**ENOPH1 (Enolase-phosphatase E1) in Chlorocebus sabaeus**

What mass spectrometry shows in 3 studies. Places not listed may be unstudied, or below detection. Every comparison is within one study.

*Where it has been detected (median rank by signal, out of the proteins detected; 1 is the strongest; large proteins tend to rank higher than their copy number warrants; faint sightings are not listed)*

  Vero E6 cells  rank 1500 of 5100 (2 studies, 1000 to 1900)
  Vero E6 cells (Chlorocebus sabaeus with Severe acute respiratory syndrome coronavirus 2)  rank 1600 of 5200 (2 studies, 1500 to 1700)
  COS-7 cells  rank 2000 of 7900 (1 study)